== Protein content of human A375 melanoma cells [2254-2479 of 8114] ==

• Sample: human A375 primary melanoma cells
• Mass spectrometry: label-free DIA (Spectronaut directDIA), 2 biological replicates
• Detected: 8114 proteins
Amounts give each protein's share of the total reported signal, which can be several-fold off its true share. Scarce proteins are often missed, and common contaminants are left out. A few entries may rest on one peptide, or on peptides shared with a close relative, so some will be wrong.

• ADP-ribosylation factor 5 (ARF5) [P84085] [68 ppm]
• ER membrane protein complex subunit 2 (EMC2) [Q15006] [68 ppm]
• Lipoma-preferred partner (LPP) [Q93052] [68 ppm]
• Hydroxysteroid dehydrogenase-like protein 2 (HSDL2) [Q6YN16] [68 ppm]
• Dol-P-Man:Man(7)GlcNAc(2)-PP-Dol alpha-1,6-mannosyltransferase (ALG12) [Q9BV10] [68 ppm]
• Notchless protein homolog 1 (NLE1) [Q9NVX2] [68 ppm]
• Integrator complex subunit 3 (INTS3) [Q68E01] [68 ppm]
• RNA-binding protein 15 (RBM15) [Q96T37] [68 ppm]
• Ubiquitin/ISG15-conjugating enzyme E2 L6 (UBE2L6) [O14933] [68 ppm]
• Transmembrane emp24 domain-containing protein 5 (TMED5) [Q9Y3A6] [68 ppm]
• Transcriptional regulator QRICH1 (QRICH1) [Q2TAL8] [68 ppm]
• FMR1-interacting protein NUFIP2 (NUFIP2) [Q7Z417] [68 ppm]
• ATP-dependent RNA helicase SUPV3L1, mitochondrial (SUPV3L1) [Q8IYB8] [68 ppm]
• Rap1 GTPase-GDP dissociation stimulator 1 (RAP1GDS1) [P52306] [68 ppm]
• AP-2 complex subunit alpha-2 (AP2A2) [O94973] [68 ppm]
• Formin-like protein 2 (FMNL2) [Q96PY5] [68 ppm]
• Serine/threonine-protein kinase TAO3 (TAOK3) [Q9H2K8] [68 ppm]
• Cyclin-dependent kinase 2 (CDK2) [P24941] [67 ppm]
• Cilia- and flagella-associated protein 20 (CFAP20) [Q9Y6A4] [67 ppm]
• COP9 signalosome complex subunit 2 (COPS2) [P61201] [67 ppm]
• G-rich sequence factor 1 (GRSF1) [Q12849] [67 ppm]
• Integrin beta-3 (ITGB3) [P05106] [67 ppm]
• DCN1-like protein 5 (DCUN1D5) [Q9BTE7] [67 ppm]
• Ribosomal RNA processing protein 1 homolog A (RRP1) [P56182] [67 ppm]
• Receptor-type tyrosine-protein phosphatase F (PTPRF) [P10586] [67 ppm]
• Mitochondrial dicarboxylate carrier (SLC25A10) [Q9UBX3] [67 ppm]
• Histidine--tRNA ligase, mitochondrial (HARS2) [P49590] [67 ppm]
• Acyl-coenzyme A thioesterase 13 (ACOT13) [Q9NPJ3] [67 ppm]
• Oxaloacetate tautomerase FAHD1, mitochondrial (FAHD1) [Q6P587] [67 ppm]
• TNF receptor-associated factor 1 (TRAF1) [Q13077] [67 ppm]
• Peptidyl-prolyl cis-trans isomerase FKBP9 (FKBP9) [O95302] [67 ppm]
• Integrin alpha-11 (ITGA11) [Q9UKX5] [67 ppm]
• Large ribosomal subunit protein uL1m (MRPL1) [Q9BYD6] [67 ppm]
• Mitochondrial chaperone BCS1 (BCS1L) [Q9Y276] [67 ppm]
• Interleukin-13 receptor subunit alpha-2 (IL13RA2) [Q14627] [67 ppm]
• Tubulin-specific chaperone D (TBCD) [Q9BTW9] [67 ppm]
• Methyl-CpG-binding domain protein 3 (MBD3) [O95983] [67 ppm]
• Cleavage and polyadenylation specificity factor subunit 4 (CPSF4) [O95639] [67 ppm]
• Unconventional myosin-XVIIIa (MYO18A) [Q92614] [67 ppm]
• Secernin-2 (SCRN2) [Q96FV2] [67 ppm]
• Isocitrate dehydrogenase [NAD] subunit beta, mitochondrial (IDH3B) [O43837] [67 ppm]
• Large ribosomal subunit protein mL41 (MRPL41) [Q8IXM3] [67 ppm]
• U3 small nucleolar ribonucleoprotein protein IMP4 (IMP4) [Q96G21] [67 ppm]
• Large ribosomal subunit protein bL34m (MRPL34) [Q9BQ48] [67 ppm]
• Large ribosomal subunit protein mL55 (MRPL55) [Q7Z7F7] [67 ppm]
• Cleavage and polyadenylation specificity factor subunit 3 (CPSF3) [Q9UKF6] [66 ppm]
• Rho guanine nucleotide exchange factor 7 (ARHGEF7) [Q14155] [66 ppm]
• RNA 3'-terminal phosphate cyclase-like protein (RCL1) [Q9Y2P8] [66 ppm]
• Probable ATP-dependent RNA helicase DDX41 (DDX41) [Q9UJV9] [66 ppm]
• Transcription and mRNA export factor ENY2 (ENY2) [Q9NPA8] [66 ppm]
• Phosphatidylinositol-3,5-bisphosphate 3-phosphatase MTMR6 (MTMR6) [Q9Y217] [66 ppm]
• Arf-GAP domain and FG repeat-containing protein 1 (AGFG1) [P52594] [66 ppm]
• Proline-rich AKT1 substrate 1 (AKT1S1) [Q96B36] [66 ppm]
• Ubiquitin conjugation factor E4 A (UBE4A) [Q14139] [66 ppm]
• ATP synthase F(1) complex subunit epsilon, mitochondrial (ATP5F1E/ATP5F1EP2) [P56381] [66 ppm]
• Serine/threonine-protein kinase PAK 1 (PAK1) [Q13153] [66 ppm]
• Large ribosomal subunit protein mL62 (MRPL58) [Q14197] [66 ppm]
• AT-rich interactive domain-containing protein 1A (ARID1A) [O14497] [66 ppm]
• U3 small nucleolar ribonucleoprotein protein MPP10 (MPHOSPH10) [O00566] [66 ppm]
• Galectin-3-binding protein (LGALS3BP) [Q08380] [66 ppm]
• Dedicator of cytokinesis protein 7 (DOCK7) [Q96N67] [66 ppm]
• Vitamin K epoxide reductase complex subunit 1 (VKORC1) [Q9BQB6] [66 ppm]
• CGG triplet repeat-binding protein 1 (CGGBP1) [Q9UFW8] [66 ppm]
• Large ribosomal subunit protein uL4m (MRPL4) [Q9BYD3] [66 ppm]
• Peptide deformylase, mitochondrial (PDF) [Q9HBH1] [66 ppm]
• GTP-binding protein Rheb (RHEB) [Q15382] [66 ppm]
• Small ubiquitin-related modifier 2 (SUMO2) [P61956] [66 ppm]
• UDP-N-acetylhexosamine pyrophosphorylase (UAP1) [Q16222] [66 ppm]
• Cysteine-rich protein 2 (CRIP2) [P52943] [66 ppm]
• Elongator complex protein 3 (ELP3) [Q9H9T3] [66 ppm]
• Pyridoxal phosphate homeostasis protein (PLPBP) [O94903] [66 ppm]
• DNA-directed RNA polymerase I subunit RPA34 (POLR1G) [O15446] [65 ppm]
• Peroxisomal membrane protein PEX14 (PEX14) [O75381] [65 ppm]
• Regulation of nuclear pre-mRNA domain-containing protein 2 (RPRD2) [Q5VT52] [65 ppm]
• Huntingtin-interacting protein K (HYPK) [Q9NX55] [65 ppm]
• ATP-binding cassette sub-family D member 1 (ABCD1) [P33897] [65 ppm]
• Synaptogyrin-2 (SYNGR2) [O43760] [65 ppm]
• Peptidyl-prolyl cis-trans isomerase NIMA-interacting 1 (PIN1) [Q13526] [65 ppm]
• Membrane-associated progesterone receptor component 2 (PGRMC2) [O15173] [65 ppm]
• G antigen 13 (GAGE13) [Q4V321] [65 ppm]
• Symplekin (SYMPK) [Q92797] [65 ppm]
• BH3-interacting domain death agonist (BID) [P55957] [65 ppm]
• Thymosin beta-4 (TMSB4X) [P62328] [65 ppm]
• NADH dehydrogenase [ubiquinone] 1 beta subcomplex subunit 6 (NDUFB6) [O95139] [65 ppm]
• Pogo transposable element with ZNF domain (POGZ) [Q7Z3K3] [65 ppm]
• Zinc finger C3HC-type protein 1 (ZC3HC1) [Q86WB0] [65 ppm]
• Peptidylprolyl isomerase domain and WD repeat-containing protein 1 (PPWD1) [Q96BP3] [65 ppm]
• Chaperone Ric-8A (RIC8A) [Q9NPQ8] [65 ppm]
• Protein transport protein Sec16A (SEC16A) [O15027] [65 ppm]
• Peroxisomal membrane protein PEX16 (PEX16) [Q9Y5Y5] [65 ppm]
• Prolow-density lipoprotein receptor-related protein 1 (LRP1) [Q07954] [65 ppm]
• Glycine cleavage system H protein, mitochondrial (GCSH) [P23434] [65 ppm]
• TP53-binding protein 1 (TP53BP1) [Q12888] [65 ppm]
• Diphosphoinositol polyphosphate phosphohydrolase 1 (NUDT3) [O95989] [65 ppm]
• Sister chromatid cohesion protein PDS5 homolog A (PDS5A) [Q29RF7] [65 ppm]
• Serine/threonine-protein kinase 4 (STK4) [Q13043] [65 ppm]
• Sodium bicarbonate cotransporter 3 (SLC4A7) [Q9Y6M7] [65 ppm]
• Bromodomain-containing protein 4 (BRD4) [O60885] [65 ppm]
• Integrin beta-1 (ITGB1) [P05556] [64 ppm]
• tRNA (guanine(27)-N(2))-dimethyltransferase (TRMT1L) [Q7Z2T5] [64 ppm]
• Nuclear factor NF-kappa-B p105 subunit (NFKB1) [P19838] [64 ppm]
• Transmembrane protein 43 (TMEM43) [Q9BTV4] [64 ppm]
• Enhancer of mRNA-decapping protein 3 (EDC3) [Q96F86] [64 ppm]
• Flotillin-1 (FLOT1) [O75955] [64 ppm]
• Exocyst complex component 4 (EXOC4) [Q96A65] [64 ppm]
• Growth hormone-inducible transmembrane protein (GHITM) [Q9H3K2] [64 ppm]
• RNA-binding motif, single-stranded-interacting protein 3 (RBMS3) [Q6XE24] [64 ppm]
• Transcription elongation factor SPT4 (SUPT4H1) [P63272] [64 ppm]
• Coiled-coil domain-containing protein 43 (CCDC43) [Q96MW1] [64 ppm]
• Protein arginine methyltransferase NDUFAF7, mitochondrial (NDUFAF7) [Q7L592] [64 ppm]
• DNA repair endonuclease XPF (ERCC4) [Q92889] [64 ppm]
• Replication factor C subunit 3 (RFC3) [P40938] [64 ppm]
• 5'-AMP-activated protein kinase subunit gamma-1 (PRKAG1) [P54619] [64 ppm]
• Epsin-1 (EPN1) [Q9Y6I3] [64 ppm]
• KN motif and ankyrin repeat domain-containing protein 1 (KANK1) [Q14678] [64 ppm]
• Cytochrome b-c1 complex subunit 8 (UQCRQ) [O14949] [64 ppm]
• Prostaglandin reductase 3 (PTGR3) [Q8N4Q0] [64 ppm]
• Small ribosomal subunit protein mS23 (MRPS23) [Q9Y3D9] [64 ppm]
• Liprin-beta-2 (PPFIBP2) [Q8ND30] [64 ppm]
• Large ribosomal subunit protein uL15m (MRPL15) [Q9P015] [64 ppm]
• Ubiquilin-1 (UBQLN1) [Q9UMX0] [63 ppm]
• Pyridoxal kinase (PDXK) [O00764] [63 ppm]
• Neuronal calcium sensor 1 (NCS1) [P62166] [63 ppm]
• Cleavage and polyadenylation specificity factor subunit 1 (CPSF1) [Q10570] [63 ppm]
• Kinesin-like protein KIF2A (KIF2A) [O00139] [63 ppm]
• GRB10-interacting GYF protein 2 (GIGYF2) [Q6Y7W6] [63 ppm]
• Supervillin (SVIL) [O95425] [63 ppm]
• Transducin-like enhancer protein 1 (TLE1) [Q04724] [63 ppm]
• Alpha-aminoadipic semialdehyde synthase, mitochondrial (AASS) [Q9UDR5] [63 ppm]
• Neuroguidin (NGDN) [Q8NEJ9] [63 ppm]
• Ubiquitin-fold modifier-conjugating enzyme 1 (UFC1) [Q9Y3C8] [63 ppm]
• FAD synthase (FLAD1) [Q8NFF5] [63 ppm]
• E3 ubiquitin-protein ligase BRE1A (RNF20) [Q5VTR2] [63 ppm]
• Golgi-specific brefeldin A-resistance guanine nucleotide exchange factor 1 (GBF1) [Q92538] [63 ppm]
• Diphosphoinositol polyphosphate phosphohydrolase 2 (NUDT4) [Q9NZJ9] [63 ppm]
• Nuclear pore complex protein Nup50 (NUP50) [Q9UKX7] [63 ppm]
• Adaptin ear-binding coat-associated protein 1 (NECAP1) [Q8NC96] [63 ppm]
• Nuclear receptor coactivator 5 (NCOA5) [Q9HCD5] [63 ppm]
• Na(+)/H(+) exchange regulatory cofactor NHE-RF2 (NHERF2) [Q15599] [63 ppm]
• Large ribosomal subunit protein uL22m (MRPL22) [Q9NWU5] [63 ppm]
• Nucleus accumbens-associated protein 1 (NACC1) [Q96RE7] [63 ppm]
• Solute carrier family 2, facilitated glucose transporter member 1 (SLC2A1) [P11166] [63 ppm]
• 5'(3')-deoxyribonucleotidase, cytosolic type (NT5C) [Q8TCD5] [63 ppm]
• Large ribosomal subunit protein mL66 (MRPS18A) [Q9NVS2] [63 ppm]
• Vesicle-associated membrane protein 7 (VAMP7) [P51809] [63 ppm]
• Exosome complex component 10 (EXOSC10) [Q01780] [63 ppm]
• Malonate--CoA ligase ACSF3, mitochondrial (ACSF3) [Q4G176] [63 ppm]
• Homeobox protein cut-like 1 (CUX1) [P39880] [63 ppm]
• Replication factor C subunit 5 (RFC5) [P40937] [63 ppm]
• Syntaxin-6 (STX6) [O43752] [63 ppm]
• Calcium/calmodulin-dependent protein kinase type II subunit delta (CAMK2D) [Q13557] [63 ppm]
• Insulin receptor substrate 2 (IRS2) [Q9Y4H2] [63 ppm]
• Pirin (PIR) [O00625] [63 ppm]
• Integrin alpha-3 (ITGA3) [P26006] [63 ppm]
• Focal adhesion kinase 1 (PTK2) [Q05397] [63 ppm]
• 2-methoxy-6-polyprenyl-1,4-benzoquinol methylase, mitochondrial (COQ5) [Q5HYK3] [62 ppm]
• Ribonuclease P protein subunit p30 (RPP30) [P78346] [62 ppm]
• Polymerase delta-interacting protein 2 (POLDIP2) [Q9Y2S7] [62 ppm]
• Protein LSM14 homolog A (LSM14A) [Q8ND56] [62 ppm]
• NADH dehydrogenase [ubiquinone] 1 alpha subcomplex assembly factor 3 (NDUFAF3) [Q9BU61] [62 ppm]
• N-terminal kinase-like protein (SCYL1) [Q96KG9] [62 ppm]
• Rabankyrin-5 (ANKFY1) [Q9P2R3] [62 ppm]
• Interferon-stimulated gene 20 kDa protein (ISG20) [Q96AZ6] [62 ppm]
• Rho GTPase-activating protein 17 (ARHGAP17) [Q68EM7] [62 ppm]
• Protein lin-7 homolog C (LIN7C) [Q9NUP9] [62 ppm]
• Golgin subfamily B member 1 (GOLGB1) [Q14789] [62 ppm]
• ER membrane protein complex subunit 8 (EMC8) [O43402] [62 ppm]
• FH1/FH2 domain-containing protein 1 (FHOD1) [Q9Y613] [62 ppm]
• Lymphocyte function-associated antigen 3 (CD58) [P19256] [62 ppm]
• YTH domain-containing family protein 1 (YTHDF1) [Q9BYJ9] [62 ppm]
• Telomeric repeat-binding factor 2-interacting protein 1 (TERF2IP) [Q9NYB0] [62 ppm]
• Glutamate--cysteine ligase regulatory subunit (GCLM) [P48507] [62 ppm]
• NF-kappa-B essential modulator (IKBKG) [Q9Y6K9] [62 ppm]
• Spliceosome-associated protein CWC15 homolog (CWC15) [Q9P013] [61 ppm]
• Large ribosomal subunit protein mL43 (MRPL43) [Q8N983] [61 ppm]
• Procathepsin L (CTSL) [P07711] [61 ppm]
• Splicing factor 3B subunit 5 (SF3B5) [Q9BWJ5] [61 ppm]
• THO complex subunit 6 (THOC6) [Q86W42] [61 ppm]
• Interferon regulatory factor 3 (IRF3) [Q14653] [61 ppm]
• Visinin-like protein 1 (VSNL1) [P62760] [61 ppm]
• Serine/threonine-protein phosphatase 2A 56 kDa regulatory subunit delta isoform (PPP2R5D) [Q14738] [61 ppm]
• 3-mercaptopyruvate sulfurtransferase (MPST) [P25325] [61 ppm]
• Lambda-crystallin homolog (CRYL1) [Q9Y2S2] [61 ppm]
• Aldehyde dehydrogenase family 3 member A2 (ALDH3A2) [P51648] [61 ppm]
• Polymerase delta-interacting protein 3 (POLDIP3) [Q9BY77] [61 ppm]
• SWI/SNF-related matrix-associated actin-dependent regulator of chromatin subfamily D member 3 (SMARCD3) [Q6STE5] [61 ppm]
• Nicastrin (NCSTN) [Q92542] [61 ppm]
• CLIP-associating protein 1 (CLASP1) [Q7Z460] [61 ppm]
• Dynactin subunit 4 (DCTN4) [Q9UJW0] [61 ppm]
• Polypyrimidine tract-binding protein 3 (PTBP3) [O95758] [61 ppm]
• Ribulose-phosphate 3-epimerase (RPE) [Q96AT9] [61 ppm]
• Toll-interacting protein (TOLLIP) [Q9H0E2] [61 ppm]
• NADH dehydrogenase [ubiquinone] 1 alpha subcomplex subunit 3 (NDUFA3) [O95167] [61 ppm]
• DNA-3-methyladenine glycosylase (MPG) [P29372] [61 ppm]
• Tyrosine--tRNA ligase, mitochondrial (YARS2) [Q9Y2Z4] [60 ppm]
• Dynactin subunit 6 (DCTN6) [O00399] [60 ppm]
• NAD(+) hydrolase SARM1 (SARM1) [Q6SZW1] [60 ppm]
• Mitochondrial genome maintenance exonuclease 1 (MGME1) [Q9BQP7] [60 ppm]
• Zinc finger CCCH domain-containing protein 14 (ZC3H14) [Q6PJT7] [60 ppm]
• Signal transducer and activator of transcription 3 (STAT3) [P40763] [60 ppm]
• Elongator complex protein 1 (ELP1) [O95163] [60 ppm]
• Vacuolar protein sorting-associated protein 37B (VPS37B) [Q9H9H4] [60 ppm]
• Leukosialin (SPN) [P16150] [60 ppm]
• Protein SAAL1 (SAAL1) [Q96ER3] [60 ppm]
• V-type proton ATPase subunit H (ATP6V1H) [Q9UI12] [60 ppm]
• Schlafen family member 5 (SLFN5) [Q08AF3] [60 ppm]
• Serine/threonine-protein phosphatase 4 regulatory subunit 2 (PPP4R2) [Q9NY27] [60 ppm]
• Tyrosine-protein kinase Yes (YES1) [P07947] [60 ppm]
• tRNA (guanine(26)-N(2))-dimethyltransferase (TRMT1) [Q9NXH9] [60 ppm]
• 17S U2 SnRNP complex component HTATSF1 (HTATSF1) [O43719] [60 ppm]
• Ubiquitin-conjugating enzyme E2 Q1 (UBE2Q1) [Q7Z7E8] [60 ppm]
• Lysine-specific histone demethylase 2 (KDM1B) [Q8NB78] [60 ppm]
• Signal transducing adapter molecule 1 (STAM) [Q92783] [60 ppm]
• Casein kinase I isoform alpha (CSNK1A1) [P48729] [60 ppm]
• Gamma-adducin (ADD3) [Q9UEY8] [60 ppm]
• Isochorismatase domain-containing protein 1 (ISOC1) [Q96CN7] [60 ppm]
• Peroxiredoxin-like 2A (PRXL2A) [Q9BRX8] [60 ppm]
• Serine/threonine-protein kinase mTOR (MTOR) [P42345] [60 ppm]
• Endoplasmic reticulum transmembrane helix translocase (ATP13A1) [Q9HD20] [60 ppm]
• L-aminoadipate-semialdehyde dehydrogenase-phosphopantetheinyl transferase (AASDHPPT) [Q9NRN7] [59 ppm]
• N-alpha-acetyltransferase 11 (NAA11) [Q9BSU3] [59 ppm]
• RNA-binding protein PNO1 (PNO1) [Q9NRX1] [59 ppm]
• Acyl-coenzyme A diphosphatase NUDT19 (NUDT19) [A8MXV4] [59 ppm]
• Vesicle-associated membrane protein-associated protein B/C (VAPB) [O95292] [59 ppm]
• Guanylate-binding protein 2 (GBP2) [P32456] [59 ppm]
• ADP-ribosylation factor-like protein 2 (ARL2) [P36404] [59 ppm]